## SF3A3 (Splicing factor 3A subunit 3) in Homo sapiens (entries 1 to 260 of 1043)

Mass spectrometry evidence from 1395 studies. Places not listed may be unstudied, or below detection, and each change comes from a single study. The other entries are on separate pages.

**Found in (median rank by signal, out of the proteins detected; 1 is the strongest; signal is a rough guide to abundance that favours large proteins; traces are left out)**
cytotrophoblast progenitor cells	rank 140 of 2900 (1 study)
1321N1 cells	rank 280 of 11000 (1 study)
T-ALL cells	rank 200 of 4800 (2 studies, 100 to 300)
iPSC-derived neuronal cells	rank 310 of 7600 (1 study)
osteosarcoma cells	rank 310 of 7100 (1 study)
KYSE-270 cells	rank 340 of 8300 (1 study)
KM12L4a cells	rank 290 of 5600 (1 study)
giant cell tumor of bone cells	rank 330 of 7000 (1 study)
GSC456 glioblastoma stem cells	rank 330 of 7000 (1 study)
Ishikawa cells	rank 300 of 5400 (2 studies, 120 to 490)
VM-Cub-1 cells	rank 200 of 2400 (1 study)
CD4+ CAR-T cells	rank 300 of 5100 (1 study)
Flp-In T-REx 293 cells	rank 390 of 8300 (1 study)
ocular surface	rank 170 of 1600 (1 study)
COR-L24 cells	rank 400 of 8500 (1 study)
OV231 cells	rank 370 of 7200 (1 study)
Flp-In 293 cells	rank 380 of 7700 (1 study)
B-ALL cells	rank 190 of 1800 (1 study)
SNU-C5 cells (Homo sapiens with Escherichia coli)	rank 460 of 9100 (1 study)
SNU-C5 cells	rank 430 of 8000 (1 study)
SU.86.86 cells	rank 440 of 7900 (1 study)
RT-112 cells	rank 260 of 2600 (1 study)
HBLAK cells	rank 250 of 2400 (1 study)
peripheral blood AML blasts	rank 380 of 5500 (1 study)
hESC-derived organoids	rank 440 of 7200 (1 study)
NLF cells	rank 310 of 3600 (1 study)
OV81.2 cells	rank 440 of 7200 (1 study)
SCaBER cells	rank 390 of 5400 (1 study)
iPSC-derived neural cells	rank 490 of 8300 (1 study)
QH cells	rank 320 of 3500 (1 study)
PeTa cells	rank 330 of 3700 (1 study)
acute myeloid leukemia cells	rank 360 of 4300 (1 study)
NBL-S cells	rank 340 of 3900 (1 study)
RH36 cells	rank 360 of 4300 (1 study)
SaOS-2 cells	rank 410 of 5400 (2 studies, 180 to 640)
thymus	rank 310 of 3100 (1 study)
NT2-D1 cells	rank 390 of 4800 (1 study)
LNCaP AI cells	rank 470 of 6700 (1 study)
mammary epithelial and breast cancer cell lines	rank 380 of 4300 (1 study)
RD cells	rank 510 of 7700 (2 studies, 440 to 580)
NALM-6 cells	rank 530 of 8100 (1 study)
SW1710 cells	rank 300 of 2500 (1 study)
THP-1 macrophages (Homo sapiens with Vaccinia virus)	rank 510 of 7200 (1 study)
A549-ACE2 cells	rank 450 of 5700 (3 studies, 440 to 690)
A549-ACE2 cells (Homo sapiens with Severe acute respiratory syndrome-related coronavirus)	rank 450 of 5700 (1 study)
lymphoma cell lines	rank 570 of 9100 (1 study)
WaGa cells (Homo sapiens with Merkel cell polyomavirus)	rank 390 of 4200 (1 study)
CD34+ bone marrow cells	rank 390 of 4100 (1 study)
AC16 cells	rank 490 of 6500 (2 studies, 440 to 530)
MD55A3 cells	rank 530 of 7700 (1 study)
A549-ACE2 cells (Homo sapiens with Severe acute respiratory syndrome coronavirus 2)	rank 460 of 5700 (3 studies, 430 to 680)
peripheral blood leukemia cells	rank 460 of 5600 (3 studies, 410 to 470)
cervical squamous cell carcinoma cells	rank 490 of 6300 (1 study)
293T cells (Homo sapiens with Severe acute respiratory syndrome coronavirus 2)	rank 540 of 7600 (1 study)
A549 cells (Homo sapiens with Human adenovirus C serotype 5)	rank 460 of 5600 (1 study)
cancer cell lines	rank 520 of 6900 (2 studies, 490 to 550)
MDA-MB-231-LM2 cells	rank 470 of 5600 (1 study)
NT2 cells	rank 490 of 6100 (2 studies, 320 to 660)
neural stem cells	rank 580 of 8400 (2 studies, 550 to 610)
HSMM-C3 cells	rank 410 of 4100 (1 study)
Huh7 cells (Homo sapiens with MERS coronavirus)	rank 530 of 6900 (1 study)
1411H cells	rank 290 of 2100 (1 study)
RS4;11 cells	rank 490 of 5800 (1 study)
trophectoderm-like cells	rank 600 of 8600 (1 study)
peripheral blood leukocytes	rank 410 of 4100 (1 study)
HEK293T cells (Homo sapiens with Human immunodeficiency virus 1)	rank 180 of 800 (1 study)
tumor-associated macrophages	rank 440 of 4700 (2 studies, 290 to 600)
LN-229 cells	rank 350 of 2900 (1 study)
OCI-AML5 cells	rank 500 of 5900 (1 study)
T-REx-293 cells	rank 550 of 7100 (2 studies, 500 to 600)
TIG-3 cells	rank 530 of 6700 (1 study)
AC16 cells (Homo sapiens with Severe acute respiratory syndrome coronavirus 2)	rank 440 of 4400 (1 study)
HSC-6 cells	rank 380 of 3200 (1 study)
HLE-B3 cells	rank 450 of 4600 (1 study)
neural progenitor cells	rank 510 of 5700 (5 studies, 440 to 570)
stem cell-derived islets	rank 460 of 4700 (1 study)
N/TERT-1 keratinocytes	rank 560 of 6900 (1 study)
UT-7 cells	rank 520 of 5900 (1 study)
HEK293 Flp-In cells	rank 630 of 8400 (1 study)
KG-1 cells	rank 530 of 6000 (1 study)
SET-2 cells	rank 530 of 5900 (1 study)
HEL92.1.7 cells	rank 530 of 5800 (1 study)
TEX cells	rank 570 of 6800 (1 study)
MKL-1 cells (Homo sapiens with Merkel cell polyomavirus)	rank 440 of 3900 (1 study)
Jurkat cells	rank 520 of 5600 (19 studies, middle half 380 to 580)
SK-MEL-239 cells	rank 480 of 4700 (1 study)
induced pluripotent stem cells	rank 580 of 7000 (20 studies, middle half 490 to 790)
LS180 cells	rank 730 of 11000 (1 study)
Expi293F cells	rank 410 of 3400 (1 study)
1BR3-hTERT cells	rank 610 of 7400 (1 study)
U937 cells	rank 520 of 5400 (6 studies, 470 to 970)
293T cells	rank 520 of 5400 (2 studies, 510 to 530)
memory T cells	rank 530 of 5500 (1 study)
embryonic stem cells	rank 600 of 7100 (6 studies, 260 to 1100)
H9 embryonic stem cells	rank 480 of 4600 (1 study)
AML blasts	rank 540 of 5800 (2 studies, 340 to 750)
SF188 cells	rank 380 of 2800 (1 study)
UM-UC-3 cells	rank 460 of 4100 (2 studies, 360 to 560)
CD4+CCR6+ T cells	rank 510 of 5000 (1 study)
fibroblasts (Homo sapiens with Human betaherpesvirus 5)	rank 600 of 6900 (1 study)
iPSC-derived myoblasts	rank 550 of 5700 (1 study)
naive pluripotent stem cells	rank 480 of 4300 (1 study)
Huh7 cells (Homo sapiens with SARS coronavirus)	rank 590 of 6500 (1 study)
PLB-985 cells	rank 560 of 5900 (1 study)
Merkel cell carcinoma xenograft tumor (Homo sapiens with Mus musculus)	rank 760 of 11000 (1 study)
OCI-Ly1 cells	rank 660 of 7900 (1 study)
KARPAS-45 cells	rank 430 of 3400 (1 study)
naive T cells	rank 550 of 5400 (1 study)
143B cells	rank 510 of 4500 (1 study)
SKM-1 cells	rank 590 of 6000 (1 study)
HUVEC-CS cells	rank 590 of 5900 (1 study)
HAP1 cells	rank 640 of 7000 (12 studies, middle half 510 to 760)
KG-1a cells	rank 590 of 6000 (1 study)
CCRF-CEM cells	rank 460 of 3600 (1 study)
BT-474 cells	rank 580 of 5800 (4 studies, 250 to 710)
HEK293T cells	rank 550 of 5100 (48 studies, middle half 460 to 690)
SD-1 cells	rank 580 of 5700 (1 study)
SK-MEL-147 cells	rank 700 of 8000 (1 study)
OVCAR-3 cells	rank 670 of 7300 (3 studies, 400 to 940)
gastric cancer cell lines	rank 680 of 7500 (1 study)
prostate cancer cells	rank 670 of 7100 (3 studies, 520 to 700)
451Lu cells	rank 500 of 4000 (1 study)
NB1 cells	rank 730 of 8300 (2 studies, 670 to 780)
cultured cancer cells	rank 730 of 8300 (1 study)
ALL-SIL cells	rank 460 of 3300 (1 study)
HMy2.C1R cells	rank 700 of 7700 (1 study)
MelJuSo cells	rank 570 of 5000 (2 studies, 520 to 620)
MEL202 R625G-DEG cells	rank 720 of 7900 (1 study)
Hs 578T cells	rank 610 of 5600 (2 studies, 570 to 640)
D283 Med cells	rank 790 of 9600 (1 study)
SIG-M5 cells	rank 620 of 5800 (1 study)
U1 cells (Homo sapiens with Human immunodeficiency virus 1)	rank 650 of 6400 (1 study)
BeWo b30 cells	rank 520 of 4000 (1 study)
EOL-1 cells	rank 620 of 5900 (1 study)
TT cells	rank 730 of 8100 (1 study)
P12-ICHIKAWA cells	rank 470 of 3300 (1 study)
OECM-1 cells	rank 670 of 6700 (1 study)
Ewing sarcoma cells	rank 700 of 7300 (1 study)
BT40 cells	rank 560 of 4600 (1 study)
SH-SY5Y cells	rank 690 of 7100 (16 studies, middle half 550 to 860)
PL-21 cells	rank 620 of 5700 (1 study)
Huh7 cells (Homo sapiens with Severe acute respiratory syndrome coronavirus 2)	rank 630 of 5900 (2 studies, 580 to 690)
cultured breast cell line	rank 690 of 6900 (1 study)
SK-N-SH cells	rank 480 of 3300 (1 study)
HL-60 cells	rank 570 of 4600 (6 studies, 220 to 780)
epithelial cells	rank 450 of 2900 (1 study)
CHME3 cells	rank 520 of 3800 (1 study)
GAMG cells	rank 700 of 7000 (2 studies, 610 to 790)
medulloblastoma tumor	rank 760 of 8300 (1 study)
HPB-ALL cells	rank 480 of 3200 (1 study)
skin tumor	rank 680 of 6500 (1 study)
Hep3B2.1-7 cells	rank 680 of 6600 (1 study)
RC-K8 cells	rank 740 of 7800 (1 study)
SCC-25 cells	rank 480 of 3300 (1 study)
HEK293 cells	rank 620 of 5400 (53 studies, middle half 500 to 760)
CD34+ hematopoietic stem/progenitor cells	rank 710 of 7000 (1 study)
MOLT-4 cells	rank 630 of 5600 (2 studies, 620 to 650)
AML cells	rank 660 of 6000 (3 studies, 370 to 760)
HEK293T cells (Homo sapiens with Human immunodeficiency virus 2)	rank 240 of 820 (1 study)
OCI-AML2 cells	rank 610 of 5200 (2 studies, 600 to 630)
OVCAR-8 cells	rank 660 of 6000 (3 studies, 470 to 1100)
OCI-AML3 cells	rank 560 of 4300 (3 studies, 430 to 700)
IMR-90 cells	rank 740 of 7500 (1 study)
NB4 cells	rank 600 of 4900 (2 studies, 560 to 630)
ME-1 cells	rank 650 of 5800 (1 study)
SK-MEL-28 cells	rank 720 of 7000 (2 studies, 680 to 750)
SK-N-BE(2)-C cells	rank 590 of 4700 (1 study)
JeKo-1 cells	rank 640 of 5500 (1 study)
HCT116 cells	rank 620 of 5100 (34 studies, middle half 530 to 770)
brain endothelial cells	rank 800 of 8500 (1 study)
H1299 cells	rank 740 of 7300 (3 studies, 720 to 1500)
CD8+ CAR-T cells	rank 690 of 6400 (1 study)
VL-17A cells	rank 680 of 6100 (1 study)
Ramos cells	rank 580 of 4500 (5 studies, 520 to 1000)
stem cell-derived cerebral organoids	rank 650 of 5600 (1 study)
ERα-CALUX cells	rank 600 of 4700 (1 study)
PEER cells	rank 510 of 3400 (1 study)
Kasumi-1 cells	rank 590 of 4500 (3 studies, 500 to 1000)
LNCaP-abl cells	rank 380 of 1900 (1 study)
pericytes (Homo sapiens with Severe acute respiratory syndrome coronavirus 2)	rank 720 of 6500 (1 study)
HMC3 cells	rank 800 of 8100 (2 studies, 540 to 1100)
SK-N-SH cells (Homo sapiens with West Nile virus)	rank 500 of 3200 (1 study)
medulloblastoma	rank 780 of 7700 (2 studies, 740 to 820)
head and neck squamous cell carcinoma tumor	rank 860 of 9200 (1 study)
SUIT-2.028 cells	rank 380 of 1700 (1 study)
HEK293T cells (Homo sapiens with Severe acute respiratory syndrome coronavirus 2)	rank 650 of 5200 (1 study)
PEO1 cells	rank 720 of 6300 (1 study)
K562 cells	rank 690 of 5900 (24 studies, middle half 610 to 850)
SK-N-BE(2) cells (Homo sapiens with Human alphaherpesvirus 3)	rank 680 of 5600 (1 study)
SK-N-BE(2) cells	rank 730 of 6600 (2 studies, 570 to 900)
SK-N-SH cells (Homo sapiens with Severe acute respiratory syndrome coronavirus 2)	rank 620 of 4600 (1 study)
double-positive cells	rank 690 of 5800 (1 study)
SUP-T1 cells	rank 470 of 2700 (2 studies, 440 to 510)
SiHa cells (Homo sapiens with Human papillomavirus type 16)	rank 570 of 3900 (1 study)
iPS cells	rank 530 of 3400 (5 studies, 390 to 780)
EBC-1 cells	rank 640 of 5000 (2 studies, 290 to 1000)
JJN-3 cells	rank 840 of 8400 (1 study)
SW480 cells	rank 740 of 6500 (9 studies, middle half 680 to 810)
OMM2.3 cells	rank 520 of 3300 (1 study)
kidney organoids	rank 570 of 3800 (2 studies, 480 to 660)
MDA-MB-468 cells	rank 690 of 5600 (5 studies, 290 to 1100)
astrocytes (Homo sapiens with Human immunodeficiency virus 1 with Severe acute respiratory syndrome coronavirus 2)	rank 690 of 5600 (1 study)
LOUCY cells	rank 560 of 3600 (1 study)
OCI cells	rank 490 of 2900 (1 study)
neurons	rank 700 of 5800 (1 study)
kidney endothelial cells	rank 850 of 8500 (1 study)
LPS141 cells	rank 760 of 6600 (1 study)
MV4-11 cells	rank 740 of 6300 (6 studies, 490 to 1800)
JSQ-3 cells	rank 530 of 3300 (1 study)
HGEK-16 gingival keratinocytes	rank 520 of 3100 (1 study)
chronic lymphocytic leukemia cells	rank 580 of 3800 (3 studies, 550 to 600)
BLM cells	rank 830 of 7700 (1 study)
C1R cells	rank 440 of 2200 (1 study)
umbilical cord blood	rank 440 of 2200 (1 study)
lung endothelial cells	rank 870 of 8500 (1 study)
low-grade serous ovarian carcinoma cell lines	rank 700 of 5500 (1 study)
SK-N-SH cells (Homo sapiens with Japanese encephalitis virus)	rank 530 of 3200 (1 study)
MM6 cells	rank 730 of 5900 (1 study)
ventricular zone	rank 480 of 2600 (1 study)
iPSC-derived midbrain progenitor cells	rank 770 of 6700 (1 study)
A431 cells	rank 740 of 6200 (4 studies, 480 to 790)
pluripotent stem cell-derived neurons	rank 600 of 4100 (1 study)
LP-1 cells	rank 860 of 8100 (1 study)
lentoid bodies	rank 880 of 8700 (1 study)
HT-29 cells	rank 800 of 7100 (6 studies, 620 to 2200)
ovarian clear cell carcinoma cells	rank 740 of 6100 (1 study)
PSN1 cells	rank 900 of 8900 (1 study)
HEL cells	rank 710 of 5500 (1 study)
diffuse intrinsic pontine glioma cells	rank 490 of 2600 (1 study)
MOLM-13 cells	rank 670 of 4800 (4 studies, 520 to 740)
pericytes (Homo sapiens with Human immunodeficiency virus 1 with Severe acute respiratory syndrome coronavirus 2)	rank 780 of 6500 (1 study)
HSB-2 cells	rank 560 of 3300 (1 study)
BE(2)-C cells	rank 710 of 5400 (2 studies, 380 to 1000)
HCT-15 cells	rank 750 of 5900 (2 studies, 640 to 860)
melanoma	rank 840 of 7300 (3 studies, 670 to 1800)
Huh7 cells	rank 810 of 6900 (13 studies, middle half 560 to 890)
urothelial tumor cells	rank 600 of 3700 (1 study)
SK-MEL-2 cells	rank 800 of 6600 (1 study)
Ewing sarcoma xenograft tumors (Homo sapiens with Mus musculus)	rank 740 of 5600 (1 study)
luminal progenitor cells	rank 760 of 5800 (1 study)
A375 cells	rank 740 of 5500 (15 studies, middle half 630 to 900)
HT-1080 cells	rank 700 of 5000 (5 studies, 480 to 980)
differentiated neural progenitor cells	rank 770 of 5900 (1 study)
CD4+ T cells	rank 720 of 5200 (4 studies, 380 to 860)
valve interstitial cells	rank 870 of 7600 (1 study)
tumor pericytes	rank 750 of 5600 (1 study)
KBM-7 cells	rank 870 of 7500 (1 study)
22Rv1 cells	rank 710 of 5100 (9 studies, middle half 660 to 840)
leukemic stem/progenitor cells	rank 890 of 7800 (1 study)
ML-2 cells	rank 770 of 5800 (1 study)
MOLT-16 cells	rank 590 of 3400 (1 study)
RPMI-8226 cells	rank 710 of 4900 (3 studies, 590 to 830)
ABC-1 cells	rank 580 of 3300 (1 study)
Mono-Mac-6 cells	rank 780 of 6000 (1 study)
fibroblasts (Homo sapiens with human cytomegalovirus)	rank 820 of 6600 (1 study)
RD cells (Homo sapiens with Enterovirus A71)	rank 520 of 2600 (1 study)
Calu-3 cells	rank 880 of 7400 (2 studies, 380 to 1400)
mesangial cells	rank 840 of 6800 (1 study)
VCaP cells	rank 810 of 6300 (2 studies, 770 to 850)
HUVEC	rank 790 of 6000 (7 studies, 350 to 1200)